## ACADM knockdown (shACADM6) versus scrambled shRNA: acylcarnitines in human GSC 8-11 cells

Glioblastoma stem-like GSC 8-11 cells received either the ACADM-targeting shRNA shACADM6 or a scrambled control, were selected with puromycin, and were profiled for carnitine and acylcarnitines by targeted LC-MS/MS. ACADM encodes medium-chain acyl-CoA dehydrogenase, which catalyses the first dehydrogenation step of beta-oxidation for medium-chain fatty acids.

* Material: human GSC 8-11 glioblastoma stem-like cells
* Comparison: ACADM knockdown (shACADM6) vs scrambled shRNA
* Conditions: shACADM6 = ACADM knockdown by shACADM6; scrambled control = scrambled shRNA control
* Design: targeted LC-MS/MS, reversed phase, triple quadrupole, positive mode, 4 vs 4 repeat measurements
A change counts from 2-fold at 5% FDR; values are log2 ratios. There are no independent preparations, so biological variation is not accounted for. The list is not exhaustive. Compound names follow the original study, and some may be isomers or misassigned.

Of 28 compounds compared, none was higher and 3 lower in “shACADM6” than in “scrambled control”.

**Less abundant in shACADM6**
CAR 18:0: -1.1; CAR 14:0;OH: -1.1; CAR 20:0: -1.0.

Three species fall about two-fold here: stearoyl, arachidyl and 3-hydroxymyristoyl carnitine. The direction matches a second shRNA against ACADM, which produces larger decreases. Each side comes from one culture split for measurement.